Title: PP_5482 (Uncharacterized protein), Pseudomonas putida

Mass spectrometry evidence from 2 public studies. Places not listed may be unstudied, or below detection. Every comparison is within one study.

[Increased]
50 uM PQQ vs DMSO, start-phase culture, in Pseudomonas putida KT2440 cells: 1.8x (n=4)

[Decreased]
acetate vs glucose as sole carbon source, in rhamnolipid-producing Pseudomonas putida JAG1 (KT2440 derivative) cells grown in M9 mineral medium: 1.9x (n=5)

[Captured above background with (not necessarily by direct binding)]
PQQ2 probe vs native PQQ, in Pseudomonas putida KT2440 cells labeled in situ and enriched on streptavidin: 2.4x (n=4)
PQQ4 probe vs native PQQ, in Pseudomonas putida KT2440 cells labeled in situ and enriched on streptavidin: 2.1x (n=4)